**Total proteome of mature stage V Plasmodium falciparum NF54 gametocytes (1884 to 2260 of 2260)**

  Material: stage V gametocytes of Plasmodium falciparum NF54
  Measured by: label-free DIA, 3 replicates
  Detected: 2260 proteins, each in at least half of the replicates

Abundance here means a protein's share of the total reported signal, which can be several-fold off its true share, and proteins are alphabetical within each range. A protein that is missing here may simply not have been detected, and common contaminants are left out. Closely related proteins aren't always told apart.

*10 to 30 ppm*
  CX3CL1-binding protein 2 (CBP2)
  Cytoadherence-linked asexual protein 3.1 (CLAG3.1)
  Divalent metal transporter 1 (FVRT1)
  Guanylate cyclase beta (GCbeta)
  Lipoate--protein ligase 1 (LipL1)
  Uncharacterized protein MAL8P1.12 (MAL8P1.12)
  Merozoite surface protein 1 (MSP1)
  S-antigen protein (PF10_0343)
  Probable DNA-directed RNA polymerase II subunit RPB11 (PF13_0023)
  Ring-infected erythrocyte surface antigen (PF3D7_0102200)
  Merozoite-associated tryptophan-rich antigen (PF3D7_0102700)
  FtsJ domain-containing protein (PF3D7_0105600)
  CCR4 domain-containing protein 3, putative (PF3D7_0107200)
  Dolichyl-diphosphooligosaccharide--protein glycosyltransferase subunit OST3/OST6, putative (PF3D7_0107700)
  DNA-directed RNA polymerase II subunit RPB9, putative (PF3D7_0110400)
  Knob-associated histidine-rich protein (PF3D7_0202000)
  C2 domain-containing protein (PF3D7_0208100.1)
  Uncharacterized protein (PF3D7_0213600)
  Uncharacterized protein (PF3D7_0214800)
  PRESAN domain-containing protein (PF3D7_0219700)
  DnaJ protein, putative (PF3D7_0220100)
  YTH domain-containing protein, putative (PF3D7_0309800)
  mRNA-capping enzyme subunit beta (PF3D7_0322100)
  Regulator of chromosome condensation, putative (PF3D7_0403100)
  Protein transport protein Sec24B, putative (PF3D7_0405100)
  KLRAQ domain-containing protein (PF3D7_0406700)
  Uncharacterized protein (PF3D7_0408100)
  Uncharacterized protein (PF3D7_0409000)
  Chaperone protein DnaJ (PF3D7_0409400)
  NAD(P)-binding protein, putative (PF3D7_0409500)
  Uncharacterized protein (PF3D7_0415200)
  Histone acetyltransferase (PF3D7_0416400)
  Uncharacterized protein (PF3D7_0418000)
  RNA-binding protein NOB1, putative (PF3D7_0418700)
  Oocyst capsule protein (PF3D7_0419400)
  Tyrosine-protein phosphatase domain-containing protein (PF3D7_0420500)
  Mature parasite-infected erythrocyte surface antigen (PF3D7_0500800)
  Heat shock protein 40, type II (PF3D7_0501100.1)
  Parasite-infected erythrocyte surface protein (PF3D7_0501200)
  Merozoite surface protein 8 (PF3D7_0502400)
  Myosin B (PF3D7_0503600)
  MMS19-like protein, putative (PF3D7_0505000)
  Trafficking protein particle complex subunit 8, putative (PF3D7_0505100)
  Uncharacterized protein (PF3D7_0506000)
  Peptidyl-prolyl cis-trans isomerase (PF3D7_0510200)
  Stripes inner membrane complex protein, putative (PF3D7_0510300)
  CPSF_A domain-containing protein (PF3D7_0513200)
  Rhomboid protease ROM9 (PF3D7_0515100)
  AP2 domain transcription factor AP2-O2, putative (PF3D7_0516800)
  18S rRNA (Guanine-N(7))-methyltransferase, putative (PF3D7_0522300)
  Zinc finger protein, putative (PF3D7_0522900)
  ADP-ribosylation factor GTPase-activating protein, putative (PF3D7_0526200.1)
  Uncharacterized protein (PF3D7_0529400.1)
  AT-rich interactive domain-containing protein, putative (PF3D7_0603600)
  GYF domain-containing protein (PF3D7_0604500)
  RING zinc finger protein, putative (PF3D7_0607200)
  Diphthine methyltransferase, putative (PF3D7_0608000)
  Uncharacterized protein (PF3D7_0608900)
  Nucleoporin NUP637, putative (PF3D7_0609000)
  Transcription elongation factor SPT5, putative (PF3D7_0610900)
  Nucleolar GTP-binding protein 1 (PF3D7_0612900)
  AP-3 complex subunit beta, putative (PF3D7_0613500)
  Uncharacterized protein (PF3D7_0614900)
  Pyridoxal kinase (PF3D7_0616000)
  Uncharacterized protein (PF3D7_0618100)
  F-box domain-containing protein (PF3D7_0619700)
  Cleavage stimulation factor 50 kDa subunit (PF3D7_0620500)
  Uncharacterized protein (PF3D7_0622100)
  16S rRNA (uracil(1498)-N(3))-methyltransferase (PF3D7_0622500)
  Cytochrome b-c1 complex subunit 9, putative (PF3D7_0622600)
  Branchpoint-bridging protein (PF3D7_0623600)
  Uncharacterized protein (PF3D7_0626600)
  Uncharacterized protein (PF3D7_0627600)
  Glucosamine 6-phosphate N-acetyltransferase (PF3D7_0629000)
  Uncharacterized protein (PF3D7_0630400)
  Uncharacterized protein (PF3D7_0703000)
  Inositol-phosphate phosphatase, putative (PF3D7_0705500)
  Uncharacterized protein (PF3D7_0707200)
  Mediator of RNA polymerase II transcription subunit 14 (PF3D7_0709300)
  Calcium/calmodulin-dependent protein kinase, putative (PF3D7_0715300)
  GTP-binding translation elongation factor tu family protein, putative (PF3D7_0715600)
  RNA-binding protein, putative (PF3D7_0716000)
  Uncharacterized protein (PF3D7_0719400)
  Uncharacterized protein (PF3D7_0720500)
  RNA-binding protein, putative (PF3D7_0723900)
  Uncharacterized protein (PF3D7_0726600)
  Uncharacterized protein (PF3D7_0802700)
  Uncharacterized protein (PF3D7_0807600)
  Translation initiation factor SUI1, putative (PF3D7_0813600)
  FAD-dependent monooxygenase, putative (PF3D7_0815300)
  Uncharacterized protein (PF3D7_0820600)
  Uncharacterized protein (PF3D7_0821200)
  Histone acetyltransferase GCN5 (PF3D7_0823300)
  Uncharacterized protein (PF3D7_0828300)
  PH domain-containing protein, putative (PF3D7_0904200)
  WD repeat-containing protein 66, putative (PF3D7_0905600)
  Autophagy-related protein 3, putative (PF3D7_0905700.1)
  GTPase-activating protein, putative (PF3D7_0907200)
  Stripes inner membrane complex protein (PF3D7_0907500)
  Selenide water dikinase, putative (PF3D7_0910400)
  Uncharacterized protein (PF3D7_0913600)
  Dolichyl-diphosphooligosaccharide--protein glycosyltransferase 48 kDa subunit (PF3D7_0919600)
  Uncharacterized protein (PF3D7_0924400)
  Uncharacterized protein (PF3D7_0925000)
  Serine/threonine-protein phosphatase (PF3D7_0925400)
  Protein yippee-like (PF3D7_0925600)
  Protein kinase, putative (PF3D7_0926300)
  Uncharacterized protein (PF3D7_0927400)
  Phosphatidylserine decarboxylase proenzyme (PF3D7_0927900)
  Cilia- and flagella-associated protein 299 (PF3D7_0931600)
  PIH1 domain-containing protein, putative (PF3D7_0931700)
  Fip1 domain-containing protein (PF3D7_0933900)
  40S ribosomal protein S20e, putative (PF3D7_1003500)
  Regulator of nonsense transcripts 1, putative (PF3D7_1005500)
  CCR4-NOT transcription complex subunit 5, putative (PF3D7_1006100)
  Transmembrane protein 147 (PF3D7_1007000)
  Ribonuclease, putative (PF3D7_1009200)
  Translation initiation factor eIF-2B subunit delta, putative (PF3D7_1013900)
  Transcriptional coactivator ADA2 (PF3D7_1014600)
  Uncharacterized protein (PF3D7_1018100)
  ATP-dependent RNA helicase ROK1, putative (PF3D7_1021500)
  DUF4200 domain-containing protein (PF3D7_1023600)
  Chromodomain-helicase-DNA-binding protein 1 homolog, putative (PF3D7_1023900)
  RNA-binding protein, putative (PF3D7_1024200)
  Uncharacterized protein (PF3D7_1031800)
  DUF155 domain-containing protein (PF3D7_1032600)
  RNA polymerase II-associated protein 1, putative (PF3D7_1032900)
  Dynamin-like protein (PF3D7_1037500)
  Mechanosensitive ion channel protein, putative (PF3D7_1107900)
  IWS1-like protein, putative (PF3D7_1108000)
  ATPase, putative (PF3D7_1112600)
  Uncharacterized protein (PF3D7_1112700)
  UDP-galactose transporter, putative (PF3D7_1113300)
  Non-specific serine/threonine protein kinase (PF3D7_1114700)
  Uncharacterized protein (PF3D7_1115800)
  Uncharacterized protein (PF3D7_1121200)
  WD repeat-containing protein, putative (PF3D7_1121400)
  CFAP65-like ninth Ig-like domain-containing protein (PF3D7_1122600)
  RNA-binding protein, putative (PF3D7_1126800)
  rRNA (Cytosine-C(5))-methyltransferase, putative (PF3D7_1129400)
  Erythrocyte membrane protein pfemp3 (PF3D7_1133200)
  Uncharacterized protein (PF3D7_1137900)
  Beta-catenin-like protein 1, putative (PF3D7_1138600)
  Uncharacterized protein (PF3D7_1139800)
  Uncharacterized protein (PF3D7_1141500)
  OTU domain-containing protein, putative (PF3D7_1141700)
  Regulator of chromosome condensation (PF3D7_1143500)
  Kinesin-like protein (PF3D7_1146700)
  Uncharacterized protein (PF3D7_1147600)
  Dynein heavy chain, putative (PF3D7_1202300)
  O-phosphoseryl-tRNA(Sec) selenium transferase (PF3D7_1205100)
  Plasmodium RESA N-terminal domain-containing protein (PF3D7_1205300)
  Tat binding protein 1(TBP-1)-interacting protein, putative (PF3D7_1206500)
  Uncharacterized protein (PF3D7_1210700)
  GPI ethanolamine phosphate transferase 3, putative (PF3D7_1214100)
  Meiotic recombination protein SPO11, putative (PF3D7_1217100.1)
  Splicing factor 3B subunit 6, putative (PF3D7_1224900)
  SANT domain-containing protein (PF3D7_1225200)
  Mic1 domain-containing protein (PF3D7_1226400)
  TBC domain-containing protein, putative (PF3D7_1230000)
  WD repeat-containing protein, putative (PF3D7_1230500)
  PIH1 domain-containing protein, putative (PF3D7_1235000)
  Tetratricopeptide repeat protein (PF3D7_1236300)
  Uncharacterized protein (PF3D7_1241500)
  Translation machinery-associated protein 46, putative (PF3D7_1244800)
  Serine/threonine protein kinase, putative (PF3D7_1247500)
  Uncharacterized protein (PF3D7_1248700)
  THO complex subunit 2, putative (PF3D7_1249800)
  CSC1-like protein, putative (PF3D7_1250200)
  Translation initiation factor eIF-2B subunit beta, putative (PF3D7_1250600)
  Rhoptry neck protein 3 (PF3D7_1252100)
  Deoxyhypusine hydroxylase (PF3D7_1302600)
  MCL1 domain-containing protein, putative (PF3D7_1305000)
  AAR2 protein, putative (PF3D7_1305400)
  Mitogen-activated protein kinase phosphatase 1, putative (PF3D7_1305500)
  Vacuolar protein sorting-associated protein 18, putative (PF3D7_1309700)
  Uncharacterized protein (PF3D7_1313800)
  tRNA (adenine(58)-N(1))-methyltransferase (PF3D7_1315700)
  Kinase (PF3D7_1316100)
  SAS6-like protein, putative (PF3D7_1316400)
  Pre-mRNA-processing factor 40, putative (PF3D7_1316500)
  Uncharacterized protein (PF3D7_1318300)
  Uncharacterized protein (PF3D7_1319200)
  SNARE protein, putative (PF3D7_1320500)
  Palmitoyltransferase (PF3D7_1322500)
  DEAD box helicase, putative (PF3D7_1324500)
  CTLH domain-containing protein, putative (PF3D7_1330500)
  GPI transamidase subunit PIG-U, putative (PF3D7_1330700)
  RNA-binding protein, putative (PF3D7_1330800)
  Conserved oligomeric Golgi complex subunit 3, putative (PF3D7_1335700)
  SprT-like domain-containing protein, putative (PF3D7_1338400)
  Uncharacterized protein (PF3D7_1338500)
  Tetratricopeptide repeat protein, putative (PF3D7_1342300)
  Kinetochore protein SPC25 (PF3D7_1345900)
  Elongation factor Tu, putative (PF3D7_1348300)
  TBC domain protein, putative (PF3D7_1348500)
  Tyrosine kinase-like protein (PF3D7_1349300)
  Uncharacterized protein (PF3D7_1349600)
  OTU domain-containing protein (PF3D7_1350500)
  Uncharacterized protein (PF3D7_1353100)
  RWD domain-containing protein, putative (PF3D7_1355900)
  Phosphatase 2A regulatory subunit-related protein, putative (PF3D7_1356400)
  Uncharacterized protein (PF3D7_1359500)
  E3 SUMO-protein ligase PIAS, putative (PF3D7_1360700)
  Uncharacterized protein (PF3D7_1363100)
  HEPN_Swt1 domain-containing protein (PF3D7_1364000)
  U1 small nuclear ribonucleoprotein 70 kDa homolog, putative (PF3D7_1367100)
  DNA repair endonuclease XPF, putative (PF3D7_1368800)
  Uncharacterized protein (PF3D7_1369500)
  Leucine-rich repeat protein (PF3D7_1401900)
  Condensin complex subunit 1, putative (PF3D7_1403100)
  Dynein light chain, putative (PF3D7_1403500)
  Nuclear formin-like protein MISFIT, putative (PF3D7_1403800)
  Uncharacterized protein (PF3D7_1405000)
  Transcription elongation factor SPT6, putative (PF3D7_1406200)
  WD repeat-containing protein 65, putative (PF3D7_1406500)
  Alpha/beta hydrolase, putative (PF3D7_1410100)
  Uncharacterized protein (PF3D7_1411100.1)
  mRNA guanylyltransferase (PF3D7_1414600)
  Serine palmitoyltransferase, putative (PF3D7_1415700)
  NOT family protein, putative (PF3D7_1417200)
  DNL-type zinc finger protein (PF3D7_1420300)
  Glutamic acid-rich protein (PF3D7_1422700)
  RIIa domain-containing protein (PF3D7_1425500)
  Mitochondrial import inner membrane translocase subunit TIM17, putative (PF3D7_1434700)
  ATP-dependent Clp protease proteolytic subunit (PF3D7_1436800)
  Cleavage and polyadenylation specificity factor subunit 3, putative (PF3D7_1438500)
  OST-HTH associated domain protein, putative (PF3D7_1438800)
  Rad21_Rec8_N domain-containing protein (PF3D7_1440100)
  Prolyl hydroxylase-like protein, putative (PF3D7_1445000)
  Nucleoporin NUP313, putative (PF3D7_1446500)
  Pre-mRNA-splicing factor CWF18, putative (PF3D7_1451500)
  Uncharacterized protein (PF3D7_1456900)
  Uncharacterized protein (PF3D7_1462100)
  CH_2 domain-containing protein (PF3D7_1462500)
  Uncharacterized protein (PF3D7_1464300)
  Conserved oligomeric Golgi complex subunit 6 (PF3D7_1465100)
  AP2 domain transcription factor AP2-EXP (PF3D7_1466400)
  Uncharacterized protein (PF3D7_1467600)
  Calpain catalytic domain-containing protein (PF3D7_1471900)
  Protein YIPF (PF3D7_1472100)
  Uncharacterized protein (PF3D7_1474400)
  Lysophospholipase, putative (PF3D7_1476700)
  Plasmepsin V (PMV)
  Iron-sulfur cluster assembly protein SufC (SufC)

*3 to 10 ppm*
  ABC transporter ATM1 (ABCB6)
  CX3CL1-binding protein 1 (CBP1)
  Ferredoxin, apicoplast (FD)
  Guanylate cyclase alpha (GCalpha)
  Potassium channel K1 (K1)
  Potassium channel K2 (K2)
  Large ribosomal subunit protein P2 (MAL3P3.19)
  Merozoite surface protein 2 (MSP2)
  U1 small nuclear ribonucleoprotein C (PF08_0084)
  Uncharacterized protein PF3D7_1446700 (PF14_0444)
  Seipin domain-containing protein, putative (PF3D7_0102800)
  Uncharacterized protein (PF3D7_0106500)
  E2F-associated phosphoprotein, putative (PF3D7_0217700)
  Pre-mRNA-processing protein 45, putative (PF3D7_0218700)
  Uncharacterized protein (PF3D7_0306100)
  Aurora kinase (PF3D7_0309200)
  ATP-dependent RNA helicase DHX57, putative (PF3D7_0310500)
  Zinc finger protein, putative (PF3D7_0315800)
  Uncharacterized protein (PF3D7_0319800)
  ATP-dependent RNA helicase DDX42, putative (PF3D7_0321600)
  Survival motor neuron-like protein (PF3D7_0323500)
  Lysine decarboxylase, putative (PF3D7_0405700)
  Protein phosphatase PPM1, putative (PF3D7_0410300)
  Asparagine-rich protein (PF3D7_0410800)
  Mediator of RNA polymerase II transcription subunit 8, putative (PF3D7_0411100)
  Uncharacterized protein (PF3D7_0411300)
  Serpentine receptor, putative (PF3D7_0422800)
  Trafficking protein particle complex subunit 13 N-terminal domain-containing protein (PF3D7_0501900)
  Protein Mpv17, putative (PF3D7_0502200)
  Rhomboid-like protease (PF3D7_0506900)
  PDCD2 domain-containing protein, putative (PF3D7_0510400)
  Zinc finger protein, putative (PF3D7_0519600)
  EELM2 domain-containing protein, putative (PF3D7_0519800)
  Protein phosphatase PPM9, putative (PF3D7_0520100)
  Uncharacterized protein (PF3D7_0526800)
  Negative elongation factor E (PF3D7_0606100)
  Uncharacterized protein (PF3D7_0614600)
  Kinetochore protein NDC80 (PF3D7_0616200)
  Poly(A) polymerase (PF3D7_0625600)
  CRAL/TRIO domain-containing protein, putative (PF3D7_0626400)
  Sporozoite threonine and asparagine-rich protein (PF3D7_0702300)
  Cg1 protein (PF3D7_0709100)
  Queuine tRNA-ribosyltransferase, putative (PF3D7_0717400)
  Vacuolar protein sorting-associated protein 53, putative (PF3D7_0727000)
  Ribosome biogenesis protein BRX1, putative (PF3D7_0729400)
  AAA family ATPase, putative (PF3D7_0803500)
  AP-3 complex subunit delta, putative (PF3D7_0808100)
  Mediator of RNA polymerase II transcription subunit 7 (PF3D7_0822100)
  Protein KRI1, putative (PF3D7_0825500)
  PRESAN domain-containing protein (PF3D7_0831000)
  Nucleoporin NUP138, putative (PF3D7_0903500)
  Nucleoporin NUP221, putative (PF3D7_0905100)
  FHA domain protein, putative (PF3D7_0909700)
  Cytosolic Fe-S cluster assembly factor NBP35, putative (PF3D7_0910800)
  Patatin-like phospholipase, putative (PF3D7_0924000)
  Protein kinase, putative (PF3D7_0926100)
  RNA-binding protein, putative (PF3D7_0927600)
  Diacylglycerol kinase (ATP) (PF3D7_0930500)
  Elongation factor Tu, putative (PF3D7_0931000)
  PRESAN domain-containing protein (PF3D7_0936800)
  Uncharacterized protein (PF3D7_1004500)
  DnaJ protein, putative (PF3D7_1005600)
  Protein GPR89, putative (PF3D7_1008500)
  Uncharacterized protein (PF3D7_1013200)
  EF-hand domain-containing protein (PF3D7_1014800)
  Autophagy-related protein (PF3D7_1019900)
  Uncharacterized protein (PF3D7_1020600)
  Dynein_C domain-containing protein (PF3D7_1025500)
  Uncharacterized protein (PF3D7_1034500)
  Uncharacterized protein (PF3D7_1102300)
  Uncharacterized protein (PF3D7_1107600)
  Tetratricopeptide repeat protein, putative (PF3D7_1108900)
  Peptidyl-prolyl cis-trans isomerase, putative (PF3D7_1111800)
  Uncharacterized protein (PF3D7_1114600)
  Uncharacterized protein (PF3D7_1122500)
  Uncharacterized protein (PF3D7_1124300)
  Autophagy-related protein 7, putative (PF3D7_1126100)
  NADPH:adrenodoxin oxidoreductase, mitochondrial (PF3D7_1139700)
  J domain-containing protein (PF3D7_1142100)
  Cysteine-rich PDZ-binding protein (PF3D7_1145300)
  TMEM65 domain-containing protein, putative (PF3D7_1145600)
  Uncharacterized protein (PF3D7_1146800)
  Uncharacterized protein (PF3D7_1147300)
  Symplekin_C domain-containing protein (PF3D7_1218200)
  NIMA related kinase 1 (PF3D7_1228300)
  WD repeat-containing protein, putative (PF3D7_1228800)
  Uncharacterized protein (PF3D7_1233400)
  Peptidase_M14 domain-containing protein (PF3D7_1235800)
  Uncharacterized protein (PF3D7_1238400)
  HD superfamily phosphohydrolase protein, putative (PF3D7_1239000)
  Vacuolar protein sorting-associated protein 16, putative (PF3D7_1239900)
  Polyadenylation factor subunit 2, putative (PF3D7_1241100)
  RNA-binding protein, putative (PF3D7_1241400)
  General transcription factor IIH subunit 4 (PF3D7_1244200)
  RED-like protein, putative (PF3D7_1306800)
  DnaJ protein, putative (PF3D7_1307200)
  mRNA-decapping enzyme 2, putative (PF3D7_1308900)
  Methionyl-tRNA formyltransferase, putative (PF3D7_1313200)
  KIF-binding protein (PF3D7_1326900)
  DnaJ protein, putative (PF3D7_1330300)
  Phosphatidylinositol transfer protein, putative (PF3D7_1351000)
  Uncharacterized protein (PF3D7_1352400)
  Uncharacterized protein (PF3D7_1356100)
  Uncharacterized protein (PF3D7_1360400)
  Nuclear fusion protein, putative (PF3D7_1363800)
  Ubiquitin-activating enzyme (PF3D7_1365400)
  PRESAN domain-containing protein (PF3D7_1401600)
  Zinc finger protein, putative (PF3D7_1402400)
  tRNA-dihydrouridine synthase (PF3D7_1408900)
  Uncharacterized protein (PF3D7_1415500)
  Dynein light chain, putative (PF3D7_1420800)
  DNA-directed RNA polymerase III subunit RPC6 (PF3D7_1421400)
  Zinc finger protein, putative (PF3D7_1425600)
  RNA methyltransferase, putative (PF3D7_1432500)
  Sad1/UNC domain-containing protein, putative (PF3D7_1439300)
  Geranylgeranyl transferase type-2 subunit alpha (PF3D7_1442500)
  Uncharacterized protein (PF3D7_1444400)
  Uncharacterized protein (PF3D7_1446100)
  Ubiquitin-protein ligase, putative (PF3D7_1448400)
  HSP20-like chaperone, putative (PF3D7_1448700)
  Exosome complex exonuclease RRP6 (PF3D7_1449700)
  Uncharacterized protein (PF3D7_1451000)
  DNA-directed RNA polymerase III subunit RPC5, putative (PF3D7_1458800)
  DNA-directed RNA polymerase III subunit RPC4, putative (PF3D7_1463400)
  Mediator of RNA polymerase II transcription subunit 4, putative (PF3D7_1465200)
  Early gametocyte enriched phosphoprotein EGXP (PF3D7_1466200)
  Rhoptry protein (PF3D7_1466900)
  Protein DOP1 homolog PFC0245c (PFC0245c)
  Uncharacterized protein PFD1115c (PFD1115c)
  Trophozoite exported protein 1 (TEX1)

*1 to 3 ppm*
  mRNA-decapping enzyme subunit 1, putative (PF3D7_1032100)
  Uncharacterized protein (PF3D7_1308700)